## Rattus norvegicus Probable tRNA(His) guanylyltransferase (Thg1l)

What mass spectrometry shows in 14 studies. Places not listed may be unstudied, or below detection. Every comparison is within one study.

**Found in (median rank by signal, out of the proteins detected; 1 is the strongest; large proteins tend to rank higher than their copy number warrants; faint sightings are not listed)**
• INS-1E cells [rank 2800 of 10000 (1 study)]
• INS-1 832/13 cells [rank 1800 of 3200 (1 study)]
• primitive heart tube [rank 3000 of 7100 (1 study)]
• spinal cord [rank 2800 of 6000 (2 studies, 2400 to 3300)]
• heart primordium [rank 3200 of 7200 (1 study)]
• astrocytes [rank 2400 of 3700 (1 study)]
• frontal cortex [rank 3300 of 6700 (1 study)]
• NR8383 cells [rank 3100 of 6000 (1 study)]
• cerebral cortex [rank 2700 of 3900 (1 study)]
• bone marrow mesenchymal stromal cells [rank 4100 of 7300 (1 study)]
• hippocampus [rank 5000 of 8900 (2 studies, 4900 to 5100)]
• neurointermediate lobe of pituitary [rank 4700 of 7800 (1 study)]

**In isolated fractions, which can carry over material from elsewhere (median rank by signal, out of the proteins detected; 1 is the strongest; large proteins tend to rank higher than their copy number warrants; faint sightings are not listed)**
• INS-1E cells, cytoplasm [rank 1800 of 6800 (1 study)]

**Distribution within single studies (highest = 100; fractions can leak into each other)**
• fractions of INS-1E cells: cytoplasm 100, whole 49, nucleus 40, membranes 20

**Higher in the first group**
• 24 h after oleic acid vs before treatment [lung tissue of rats]: 1.6x (n=3)

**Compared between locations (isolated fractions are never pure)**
• membrane fraction vs total lysate [Rattus norvegicus INS-1E cells]: 2.5x lower (n=3)